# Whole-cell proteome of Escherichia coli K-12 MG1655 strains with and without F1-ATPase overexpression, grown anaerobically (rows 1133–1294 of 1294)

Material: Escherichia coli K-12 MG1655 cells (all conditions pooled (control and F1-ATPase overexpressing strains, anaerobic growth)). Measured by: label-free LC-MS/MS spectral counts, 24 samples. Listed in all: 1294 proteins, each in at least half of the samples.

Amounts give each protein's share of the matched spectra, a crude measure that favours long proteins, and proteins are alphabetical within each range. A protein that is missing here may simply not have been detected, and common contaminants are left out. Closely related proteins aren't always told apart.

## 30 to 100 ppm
adiC; amiC; arcB; argT; aroE; btuE; btuR; cpdB; cpxA; cueO; cusF; cutC; cycA; cydD; deoR.
dnaQ; dsbD; dtd; edd; envC; eutL; fdhF; feoB; fhuA; focA; folC; fpr; ftsP; fucU; galT.
ggt; ghxP; glcB; glgX; gloA; glpR; gpr; gsiA; gsiB; helD; hemA; hemE; hemG; hflD; hisP.
hypD; ibpB; ilvN; ispD; ispE; lamB; lapA; ldcA; livG; lpoB; lptC; ltaE; maa; malE; menC.
mlaB; moaE; modE; mraZ; msrC; mtfA; mtlD; murI; mutS; nadC; nagE; nagZ; ndh; nikR; nrdB.
nudF; nuoE; paaY; ppiC; ppk; pqiB; prkB; proX; proXp-y; psiF; pspC; pssA; pstB; ptsP; purK.
pxpB; qmcA; queC; queE; rclA; rffH; ribA; rlhA; rlmF; rluB; rnt; roxA; rpoN; rseB; rsmA.
rsmJ; sbcB; sdhA; sdhB; smrB; spoT; sthA; sufS; tamB; tesA; thiL; trkA; trmH; trmL; tsaC.
tsaD; tus; tusA; ubiD; ubiK; ubiU; wbbJ; wecC; wzzE; xseA; xylB; yadG; yafJ; yafV; ybeL.
ybgS; yccF; yccU; yciF; ycjG; ydcH; yebE; yebO; yecD; yegR; yeiR; yfcF; yfdH; ygeR; yggL.
ygjR; yhcC; yhdE; yjgM; yjjV; yniB; ypdB; ypfH; yqgF; yqjI; zapE; znuA.